PA14_14270 (Putative hydrolase, isochorismatase family) in Pseudomonas aeruginosa

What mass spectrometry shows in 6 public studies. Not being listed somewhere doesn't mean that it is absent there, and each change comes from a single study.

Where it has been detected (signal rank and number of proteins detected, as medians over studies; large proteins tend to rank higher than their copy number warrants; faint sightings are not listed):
  cultured cells [no. 870 of 2700 (5 studies, 360 to 1900)]
  pellicle biofilm [no. 880 of 1800 (1 study)]

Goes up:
  24 h carbon starvation (after nitrogen starvation) vs 48 h nitrogen starvation — Pseudomonas aeruginosa UCBPP-PA14 cells in MOPS minimal medium — 1.7× (n=4)
  6 h vs 1 h of growth — Pseudomonas aeruginosa PA14 liquid cultures — 1.7× (n=4)
  10 h vs 1 h of growth — Pseudomonas aeruginosa PA14 liquid cultures — 2× (n=4)